== Bos taurus SMAD2 (Mothers against decapentaplegic homolog 2) [Q1W668] ==

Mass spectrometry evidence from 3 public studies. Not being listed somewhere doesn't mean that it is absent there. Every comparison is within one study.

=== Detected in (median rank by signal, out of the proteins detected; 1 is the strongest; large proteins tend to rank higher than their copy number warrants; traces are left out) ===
• cumulus cells; #600 of 2100 (1 study)
• kidney; #3300 of 5200 (1 study)

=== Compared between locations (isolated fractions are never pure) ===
• ovarian cortex vs ovarian medulla [Bos taurus decellularized extracellular matrix]: 1.7x higher (n=10)